== Homo sapiens ACE, Angiotensin-converting enzyme ==

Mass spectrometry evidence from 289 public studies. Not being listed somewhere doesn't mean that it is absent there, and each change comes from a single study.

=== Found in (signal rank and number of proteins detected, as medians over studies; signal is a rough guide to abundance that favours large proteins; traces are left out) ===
- sperm; rank 160 of 2600 (9 studies, middle half 89 to 370)
- Burkitt lymphoma tumor; rank 290 of 4900 (1 study)
- seminal plasma; rank 53 of 140 (1 study)
- gut microbiome (microbial community with Homo sapiens); rank 130 of 790 (1 study)
- feces; rank 140 of 610 (1 study)
- stool; rank 110 of 370 (1 study)
- dermal microvascular endothelial cells; rank 630 of 6500 (1 study)
- blood outgrowth endothelial cells; rank 720 of 8300 (1 study)
- kidney tubulointerstitium; rank 650 of 6800 (1 study)
- pleura; rank 600 of 5500 (1 study)
- aortic endothelial cells; rank 670 of 6100 (2 studies, 170 to 1200)
- kidney cortex; rank 610 of 4600 (2 studies, 560 to 660)
- semen; rank 340 of 1300 (2 studies, 130 to 550)
- liver sinusoidal endothelial cells; rank 790 of 6800 (1 study)
- ileum; rank 570 of 3500 (1 study)
- intestine; rank 490 of 2400 (2 studies, 180 to 800)
- jejunal mucosa; rank 810 of 6400 (1 study)
- endothelial colony forming cells; rank 960 of 8300 (1 study)
- liver endothelial cells; rank 970 of 8400 (1 study)
- cardiac endothelial cells; rank 980 of 8400 (1 study)
- uterine fluid; rank 530 of 2400 (1 study)
- brain endothelial cells; rank 1000 of 8500 (1 study)
- monocyte-derived dendritic cells; rank 500 of 2100 (1 study)
- kidney tubules; rank 810 of 5000 (1 study)
- kidney endothelial cells; rank 1100 of 8500 (1 study)
- bronchoalveolar lavage fluid; rank 550 of 2000 (3 studies, 360 to 1400)
- MUTZ-3 cells; rank 870 of 4200 (1 study)
- umbilical vein endothelial cells; rank 1000 of 5600 (4 studies, 12 to 3500)
- blood serum; rank 320 of 520 (1 study)
- alveoli; rank 520 of 1400 (1 study)
- blood plasma; rank 410 of 840 (7 studies, 240 to 840)
- municipal wastewater influent (microbial community with Homo sapiens); rank 1300 of 9000 (1 study)
- amniotic fluid; rank 590 of 1700 (2 studies, 510 to 680)
- kidney; rank 760 of 2800 (8 studies, middle half 620 to 870)
- lung; rank 850 of 3400 (7 studies, 460 to 2600)
- terminal ileum; rank 570 of 1500 (1 study)
- prostate; rank 1000 of 4700 (2 studies, 480 to 1600)
- jejunal enterocytes; rank 1200 of 6200 (1 study)
- HUVEC; rank 1300 of 7300 (4 studies, 540 to 3900)
- ileal surface epithelium; rank 530 of 1100 (1 study)
- lung endothelial cells; rank 1500 of 8500 (1 study)
- urine; rank 690 of 1700 (8 studies, middle half 390 to 880)
- synovial fibroblasts; rank 1300 of 6000 (1 study)
- valve interstitial cells; rank 1400 of 7600 (1 study)
- testis; rank 1300 of 5700 (1 study)
- feces (microbial community with Homo sapiens); rank 500 of 880 (2 studies, 71 to 920)
- sweat; rank 540 of 920 (2 studies, 530 to 560)
- mammary xenograft tumor (Homo sapiens with Mus musculus); rank 1600 of 8100 (1 study)
- brown adipocytes; rank 1000 of 3100 (1 study)
- bile duct; rank 1300 of 4600 (1 study)
- internal thoracic artery endothelial cells; rank 1100 of 3000 (1 study)
- sputum; rank 610 of 960 (1 study)
- monocyte-derived mature dendritic cells (Homo sapiens with Human alphaherpesvirus 1); rank 1300 of 3900 (1 study)
- paraganglioma; rank 1300 of 3500 (1 study)
- lymphoma cell lines; rank 2100 of 9100 (1 study)
- circulating osteoprogenitor cells; rank 1200 of 2900 (1 study)
- tubulointerstitium; rank 830 of 1300 (1 study)
- COR-L24 cells; rank 2200 of 8500 (1 study)
- monocyte-derived mature dendritic cells; rank 1500 of 3900 (1 study)
- BE(2)-C cells; rank 2000 of 7400 (1 study)
- mature monocyte-derived dendritic cells (Homo sapiens with human herpesvirus 1); rank 1400 of 3800 (1 study)
- pancreatic islets; rank 1800 of 5800 (2 studies, 550 to 3100)
- drain fluid; rank 830 of 1200 (1 study)
- monocyte-derived macrophages; rank 1600 of 4300 (7 studies, 720 to 2100)
- lung alveoli; rank 1000 of 1700 (1 study)
- placenta barrier model; rank 2100 of 7000 (1 study)
- cultured adipocytes; rank 1900 of 6000 (1 study)
- mature monocyte-derived dendritic cells; rank 1500 of 3800 (1 study)
- dermis; rank 1300 of 2500 (2 studies, 1200 to 1400)
- pancreatic neuroendocrine neoplasm; rank 2100 of 7000 (1 study)
- CD34+ hematopoietic stem/progenitor cells; rank 2100 of 7000 (1 study)
- 1321N1 cells; rank 2700 of 11000 (1 study)
- colon organoids; rank 2200 of 6800 (1 study)
- NBL-S cells; rank 1600 of 3900 (1 study)
- head and neck squamous cell carcinoma tumor; rank 2600 of 9200 (1 study)
- TT cells; rank 2400 of 8100 (1 study)
- hepatic progenitor cells; rank 1600 of 3400 (1 study)
- brain microvascular endothelial cells; rank 2200 of 6500 (2 studies, 520 to 3900)
- monocyte-derived mature dendritic cells (Homo sapiens with Human alphaherpesvirus 2); rank 1700 of 3900 (1 study)
- prostate tumor orthograft (Homo sapiens with Mus musculus); rank 1500 of 3000 (1 study)
- lung tumor; rank 2000 of 4700 (3 studies, 1900 to 3500)
- ME-1 cells; rank 2200 of 5800 (1 study)
- tear fluid; rank 1500 of 2700 (4 studies, 1100 to 2200)
- seminal vesicle; rank 1200 of 1800 (1 study)
- SK-N-BE(2) cells; rank 2400 of 6800 (2 studies, 1800 to 3000)
- breast; rank 2500 of 7300 (1 study)
- temporal artery; rank 2000 of 4200 (1 study)
- synovial membrane; rank 2500 of 7000 (1 study)
- carotid artery; rank 1400 of 2200 (1 study)
- skin; rank 2100 of 4800 (3 studies, 1100 to 3100)
- KYSE-270 cells; rank 2800 of 8300 (1 study)
- thoracic aorta; rank 2600 of 6800 (1 study)
- epithelium overlying fibroblastic foci; rank 1600 of 2500 (1 study)
- craniopharyngioma; rank 2300 of 5300 (1 study)
- interventricular septum; rank 2400 of 5400 (1 study)
- VCaP cells; rank 2700 of 7100 (1 study)
- substantia nigra; rank 2300 of 5000 (2 studies)
- skin fibroblasts; rank 2600 of 6400 (2 studies, 2600 to 2700)
- colon; rank 2500 of 5800 (2 studies, 2000 to 3000)
- pancreatic tumor; rank 3000 of 8200 (2 studies)
- pheochromocytoma cells; rank 2000 of 3600 (1 study)
- mature monocyte-derived dendritic cells (Homo sapiens with human herpesvirus 2); rank 2100 of 3800 (1 study)
- iPSC-derived endothelial cells; rank 2800 of 6700 (1 study)
- subcutaneous adipose tissue; rank 2400 of 4800 (2 studies, 1100 to 3700)
- pancreas; rank 2100 of 3300 (2 studies, 1000 to 3200)
- breast tumor; rank 2800 of 5800 (2 studies, 2500 to 3000)
- iPSC-derived macrophages; rank 3500 of 9100 (1 study)
- left ventricle; rank 2900 of 6200 (3 studies, 2700 to 3900)
- nasal mucosa; rank 2300 of 4000 (1 study)
- patient-derived tumoroids; rank 3000 of 6600 (1 study)
- mesenchymal stem cells; rank 3100 of 6900 (2 studies)
- skeletal muscle myotubes; rank 2200 of 3300 (1 study)
- thyroid gland; rank 2500 of 4100 (2 studies, 2200 to 2800)
- colon mucosa; rank 2500 of 4200 (1 study)
- Merkel cell carcinoma xenograft tumor (Homo sapiens with Mus musculus); rank 4100 of 11000 (1 study)
- dermal lymphatic endothelial cells; rank 2700 of 4600 (1 study)
- SK-N-BE(2)-C cells; rank 2700 of 4700 (1 study)
- trophectoderm-like cells; rank 3800 of 8600 (1 study)
- fibroblasts (Homo sapiens with Human betaherpesvirus 5); rank 3400 of 6900 (1 study)
- ovarian tumor; rank 3600 of 7700 (2 studies, 1900 to 5300)
- occipital artery; rank 2700 of 4200 (1 study)
- coronary artery endothelial cells; rank 2900 of 4800 (1 study)
- induced hepatocytes; rank 3300 of 5900 (1 study)
- metastatic pancreatic ductal adenocarcinoma tumor; rank 3600 of 7000 (1 study)
- endometrium; rank 2700 of 4000 (1 study)
- right atrium; rank 3200 of 5300 (1 study)
- skeletal muscle; rank 3000 of 4600 (2 studies, 2900 to 3000)
- SH-SY5Y cells; rank 4300 of 9400 (3 studies, 3900 to 5100)
- MIA PaCa-2 cells; rank 3700 of 7000 (1 study)
- Caco-2 cells; rank 3200 of 5200 (1 study)
- left atrium; rank 3300 of 5300 (1 study)
- esophagus; rank 3100 of 4600 (2 studies, 2200 to 3900)
- fibroblasts; rank 3700 of 6800 (1 study)
- microglia; rank 3900 of 7200 (1 study)
- soleus muscle; rank 3100 of 4700 (2 studies, 2300 to 3900)
- KM12L4a cells; rank 3400 of 5600 (1 study)
- melanoma; rank 3900 of 7300 (1 study)
- HFFF-TERT fibroblasts (Homo sapiens with Human betaherpesvirus 5); rank 3700 of 6200 (1 study)
- LS1034 cells; rank 4200 of 7900 (1 study)
- BT-549 cells; rank 4000 of 7000 (1 study)
- exocrine pancreas; rank 3900 of 6700 (1 study)
- heart left ventricle; rank 4000 of 6800 (2 studies, 2900 to 5000)
- THP-1 cells; rank 3900 of 6100 (1 study)
- liver; rank 4200 of 7000 (3 studies, 2000 to 4600)
- temporal cortex; rank 3700 of 5300 (1 study)
- NB1 cells; rank 4600 of 8300 (2 studies, 4500 to 4600)
- prefrontal cortex; rank 4600 of 8500 (1 study)
- white matter; rank 4200 of 6900 (1 study)
- 22Rv1 cells; rank 4200 of 6700 (3 studies, 3100 to 4600)
- medulloblastoma tumor; rank 4700 of 8300 (1 study)
- K562 cells; rank 4500 of 7700 (2 studies, 4300 to 4700)
- SW1463 cells; rank 4900 of 8600 (1 study)
- myocardium; rank 4100 of 6000 (1 study)
- medulloblastoma; rank 4700 of 7700 (2 studies, 4600 to 4700)
- tumor; rank 4200 of 6200 (1 study)
- intestinal organoid monolayers (Homo sapiens with microbial community); rank 4200 of 6300 (1 study)
- colon goblet cells; rank 4400 of 6800 (1 study)
- transplanted colon organoids; rank 4400 of 6700 (1 study)
- KG-1 cells; rank 4200 of 6000 (1 study)
- colorectal tumor; rank 5400 of 10000 (1 study)
- induced pluripotent stem cells; rank 5100 of 8500 (2 studies, 5000 to 5200)
- HFFF2 cells; rank 4600 of 6700 (1 study)
- glioblastoma; rank 5200 of 8300 (2 studies, 3900 to 6400)
- KBM-7 cells; rank 5000 of 7500 (1 study)
- PC-3 cells; rank 5500 of 9000 (1 study)
- liver metastasis; rank 4900 of 7000 (1 study)
- MAST109 cells; rank 5700 of 8700 (1 study)
- HEK293 Flp-In cells; rank 5800 of 8400 (1 study)
- NCI-H660 cells; rank 6500 of 9500 (1 study)

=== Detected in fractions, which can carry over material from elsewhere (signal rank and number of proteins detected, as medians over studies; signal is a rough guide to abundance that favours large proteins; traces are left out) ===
- HF-TERT fibroblasts, cell surface (Homo sapiens with human cytomegalovirus); rank 63 of 1700 (1 study)
- wastewater, soluble fraction (Homo sapiens with Sus scrofa with Gallus gallus with Bos taurus with Rattus norvegicus with Mus musculus); rank 55 of 620 (1 study)
- hippocampus, lysis buffer extract; rank 260 of 4300 (1 study)
- amniotic fluid, extracellular vesicles; rank 240 of 3400 (3 studies, 69 to 450)
- SH-SY5Y cells, cell surface; rank 220 of 2300 (1 study)
- monocyte-derived macrophages, cell surface; rank 140 of 890 (1 study)
- bronchoalveolar lavage fluid, depleted of abundant proteins; rank 160 of 1200 (2 studies, 100 to 230)
- HFFF-TERT fibroblasts, cell surface; rank 210 of 1900 (2 studies, 200 to 220)
- hippocampus, RIPA buffer extract; rank 330 of 4200 (1 study)
- MIA PaCa-2 cells, cell surface; rank 190 of 1300 (1 study)
- retina, RIPA buffer extract; rank 430 of 4600 (1 study)
- NBL-S cells, plasma membrane; rank 450 of 4800 (1 study)
- MIA PaCa-2 cells, culture medium; rank 240 of 1100 (1 study)
- blood plasma, depleted of abundant proteins; rank 340 of 1900 (4 studies, 290 to 600)
- primary NK cells, extracellular vesicles; rank 320 of 1700 (1 study)
- urine, extracellular vesicles; rank 350 of 1700 (7 studies, 85 to 630)
- LS1034 cells, culture medium; rank 640 of 5700 (1 study)
- glomerulus, cellular fraction; rank 440 of 2300 (1 study)
- kidney tubulointerstitium, cellular fraction; rank 410 of 2000 (1 study)
- NB-EBC1 cells, plasma membrane; rank 660 of 5000 (1 study)
- SK-N-BE(2)-C cells, plasma membrane; rank 690 of 4900 (1 study)
- neuroblastoma xenograft, plasma membrane; rank 680 of 4300 (1 study)
- seminal plasma, extracellular vesicles; rank 510 of 2200 (1 study)
- breast adipose tissue, extracellular vesicles; rank 520 of 2300 (1 study)
- mesenchymal stromal cells, extracellular vesicles; rank 540 of 2200 (1 study)
- colorectal cancer organoids, culture medium; rank 810 of 3700 (1 study)
- metastatic melanoma tissue, extracellular vesicles; rank 1200 of 6000 (1 study)
- pancreatic cancer cell lines, cell surface; rank 980 of 3600 (1 study)
- SW480 cells, culture medium; rank 1400 of 5100 (1 study)
- spinal cord, synaptoneurosomes; rank 1500 of 5500 (1 study)
- angular gyrus, sarkosyl-insoluble fraction; rank 1900 of 7500 (1 study)

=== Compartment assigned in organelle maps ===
- golgi apparatus; SGBS adipocytes
- plasma membrane; SGBS preadipocytes

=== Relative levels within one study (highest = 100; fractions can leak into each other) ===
- pancreas cancer cell lines 100, pleura cancer cell lines 96, autonomic ganglia cancer cell lines 91, large intestine cancer cell lines 78, down to upper aerodigestive tract cancer cell lines 21
- HCC70 cells 100, HCC1937 cells 40, HCC1569 cells 32, BT-549 cells 27, down to SK-BR-3 cells 17
- HCC38 cells 100, HCC1143 cells 84, HCC1419 cells 22, T47D cells 21, down to BT-20 cells 16
- HCC2157 cells 100, MDA-MB-453 cells 53, HCC1599 cells 53, HCC1937 cells 48, down to MDA-MB-468 cells 31
- liver sinusoidal endothelial cells 100, Kupffer cells 16
- MOLT-14 cells 100, NALM-16 cells 88, MOLT-13 cells 68, NALL-1 cells 59, down to P12-ICHIKAWA cells 7
- COR-L24 cells 100, TT cells 81, KYSE-270 cells 63, SU.86.86 cells 1
- stromal vascular fraction 100, white adipose tissue 40

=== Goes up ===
- human ASC/TERT1 adipose-derived mesenchymal stem cells carrying a control shRNA vector | osteogenic induction for 14 days vs growth medium (day 0), control shRNA cells | quantified only in shCtrl day 14 (n=3)
- serum from human adults depleted of abundant proteins | 4 months after COVID-19 vs acute phase | 1.8-fold (n=16)
- human H460 lung cancer cells | TM9SF2 knockdown vs non-targeting shRNA control | 3.5-fold (n=3)
- induced hepatocytes differentiated from human iPSCs in culture vs human induced pluripotent stem cells | induced hepatocytes vs iPSCs, both control | quantified only in iHep control (n=5)
- human iPSC-derived cells carrying doxycycline-inducible NGN2, cultured feeder-free | day 14 of neuronal induction vs undifferentiated iPSCs | 2.4-fold (n=3)
- human Ff-I01 iPSCs differentiated into hepatocyte-like cells in 2D culture | day 9 of differentiation vs day 0 iPSCs | 3.5-fold (n=3)
- human Ff-I01 iPSCs differentiated into hepatocyte-like cells in 2D culture | day 11 of differentiation vs day 0 iPSCs | 10-fold (n=3)
- human Ff-I01 iPSCs differentiated into hepatocyte-like cells in 2D culture | day 13 of differentiation vs day 0 iPSCs | 12-fold (n=3)
- human Ff-I01 iPSCs differentiated into hepatocyte-like cells in 2D culture | day 17 of differentiation vs day 0 iPSCs | 8.6-fold (n=2)
- human Ff-I01 iPSCs differentiated into hepatocyte-like cells in 2D culture | day 21 of differentiation vs day 0 iPSCs | 5.2-fold (n=3)
- human K562 chronic myeloid leukemia cells and their imatinib-resistant derivative ImR | imatinib-resistant ImR vs parental K562, both drug-free | 2-fold (n=4)
- monocyte-derived myeloid cells from healthy human blood donors vs monocytes from healthy human blood donors | M2 macrophages vs monocytes | 20-fold (n=3)
- human macrophages cultured on type I collagen | M2a vs M1 polarization, both in 2D culture | 130-fold (n=2)
- human MEG-01 megakaryoblastic cells | wild-type FLI1 overexpression vs empty vector | quantified only in FLI1 WT (n=4)
- human PC3 cells | compound T (48 h) vs DMSO | 2.4-fold (n=3)
- primary human retinal endothelial cells | miR-143 mimic vs scrambled control miRNA | 2-fold (n=4)
- in vitro differentiated human SGBS adipocytes | 10 µM TBBPA vs DMSO (8 days) | 2.5-fold (n=4)
- in vitro differentiated human SGBS adipocytes | 10 µM TCBPA vs DMSO (8 days) | 2.4-fold (n=4)
- human SH-SY5Y neuroblastoma cells | heterozygous USP7 knockout vs wild type, undifferentiated | 2.7-fold (n=3)
- human SH-SY5Y neuroblastoma cells | FT671 vs DMSO, undifferentiated | 4.9-fold (n=3)
- human SH-SY5Y neuroblastoma cells | retinoic acid in 10% FBS for 6 days vs undifferentiated | 4.8-fold (n=3)
- human SH-SY5Y neuroblastoma cells | retinoic acid then retinoic acid plus TPA in 10% FBS for 6 days vs undifferentiated | 3.7-fold (n=3)
- human SH-SY5Y neuroblastoma cells | retinoic acid in 3% FBS for 6 days vs undifferentiated | 2-fold (n=3)
- human SH-SY5Y neuroblastoma cells | retinoic acid then retinoic acid plus TPA in 3% FBS for 6 days vs undifferentiated | 2.8-fold (n=3)
- tissue-engineered human veins | reconditioning with whole blood vs decellularized | 1.6-fold (n=15)

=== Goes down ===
- adrenal gland tissue from children | adrenocortical tumour vs normal adrenal tissue | 1.7-fold (n=32)
- albumin-depleted amniotic fluid from pregnant women | about 26 weeks vs about 20 weeks of gestation | 1.4-fold (n=7)
- albumin-depleted amniotic fluid from pregnant women | about 31-33 weeks vs about 20 weeks of gestation | 1.8-fold (n=7)
- extracellular vesicles isolated from human amniotic fluid | term vs second trimester gestation | 2.4-fold (n=6)
- surgically resected breast tissue from patients with triple-negative breast cancer | triple-negative breast tumor vs matched adjacent non-tumor tissue | 2.3-fold (n=9)
- colon tissue from colorectal cancer patients | colorectal cancer tumor vs adjacent normal tissue | 1.6-fold (n=45)
- primary human coronary artery endothelial cells cultured for 7 days | 1% O2 vs 20% O2 for 7 days | 1.9-fold (n=5)
- adipocytes differentiated in culture from stromal vascular fraction cells of human subcutaneous adipose tissue | rosiglitazone vs solvent control | 2.4-fold (n=7)
- human HEK293 wild-type cells | hypoxia (1% O2, 1 week) vs normoxia (21% O2) | 1.6-fold (n=3)
- immature hepatocytes (day 16 of differentiation) derived from human embryonic stem cells | HNF4A DNA-binding domain deletion vs wild type, at day 16 | quantified only in Day 16 WT (n=4)
- human HFF-1 foreskin fibroblasts | HCMV infection (72 h) vs mock, in wild-type cells | 1.9-fold (n=4)
- human HFFF-TERT fibroblasts, cell-surface glycoprotein enrichment | vaccinia virus infection (18 h) vs mock | 1.6-fold (n=2)
- proliferative early-passage human IMR90 lung fibroblasts | Inflachromene (5 days) vs untreated | 2-fold (n=3)
- human induced pluripotent stem cells 201B7 vs human dermal fibroblasts HDF1388 in culture | iPSC 201B7 vs parental dermal fibroblasts | 1.7-fold (n=3)
- adjacent non-tumour kidney tissue from patients with chromophobe renal cell carcinoma | chromophobe renal cell carcinoma tumour vs adjacent healthy kidney tissue | quantified only in healthy kidney (n=10)
- lung tissue of non-small cell lung cancer patients | lung tumor vs normal tumor-adjacent tissue | 4.6-fold (n=25)
- surface proteins of human monocyte-derived macrophages differentiated in culture from CD14+ blood monocytes | interferon gamma (M1 polarisation) vs M-CSF-only control | 57-fold (n=2)
- in vitro polarized macrophages derived from blood monocytes of healthy donors | M1 polarization (LPS + IFN-gamma) vs M2 polarization (IL-4 + IL-13) | 2.6-fold (n=3)
- monocyte-derived myeloid cells from healthy human blood donors | CAF-induced MDSC vs immature dendritic cells | 8.1-fold (n=3)
- in vitro differentiated human SGBS adipocytes | rosiglitazone vs DMSO (8 days) | 1.7-fold (n=3)
- human SH-SY5Y neuroblastoma cells | differentiated vs undifferentiated, wild type | 9.3-fold (n=3)
- human SH-SY5Y neuroblastoma cells | differentiation for 10 days vs undifferentiated, wild type | 2.6-fold (n=3)
- urine of people in living kidney transplantation | recipients 4 weeks after transplantation vs donors before transplantation | 1.5-fold (n=23)

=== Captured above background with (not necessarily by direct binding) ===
- cell surface of human 293T cells | biotinylated glycoproteins vs non-biotinylated background, TECPR2 mutant cells | 45-fold (n=4)
- anti-galectin-9 immunoprecipitates from human monocyte-derived dendritic cells vs anti-IgG isotype control immunoprecipitates from human monocyte-derived dendritic cells | galectin-9 IP vs isotype IgG IP | quantified only in Gal9 IP (n=3)

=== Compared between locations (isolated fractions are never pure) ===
- Homo sapiens extracellular vesicles | adipocyte-fraction EVs vs stromal vascular fraction EVs | 2.3-fold lower (n=11)
- Homo sapiens | primary adipocytes vs stromal vascular fraction | 7-fold lower (n=7)
- extracellular vesicles isolated by density gradient from postmortem brain tissue of individuals with Alzheimer's disease | density fraction 4 (endo-lysosomal-enriched EVs) vs fraction 1 (plasma membrane-enriched EVs) | 3.2-fold lower (n=8)
- archival FFPE triple-negative breast cancer tissue, laser-microdissected cellular neighborhoods | immune-enriched vs tumor-enriched cellular neighborhood | quantified only in immune-enriched (n=4)
- Homo sapiens CD4+ T cells | membrane/organelle fraction vs cytosol, resting cells | 2.2-fold higher (n=3)
- cortical brain tissue of healthy adult humans | isolated cerebral vessels vs bulk cortical tissue | 3.4-fold higher (n=4)
- laser-capture microdissected formalin-fixed lung tissue from humans | epithelium overlying fibroblastic foci vs IPF alveoli | 2.8-fold lower (n=11)
- laser-capture microdissected formalin-fixed lung tissue from humans | fibroblastic foci vs IPF alveoli | quantified only in IPF alveoli (n=12)
- Homo sapiens | immortalized HCMEC/D3 cells vs primary HBMVEC | 11-fold lower (n=3)
- Homo sapiens | HUVECs vs iPSCs | 5.9-fold higher (n=3)
- laser-microdissected formalin-fixed paraffin-embedded lung sections from people with idiopathic pulmonary fibrosis | blood vessels vs alveoli | 1.7-fold higher (n=3)
- Homo sapiens | fibroblast-like synoviocytes vs mesenchymal stromal cells | 21-fold higher (n=5)
- Homo sapiens | whole adipose tissue vs stromal vascular fraction | 2.3-fold lower (n=7)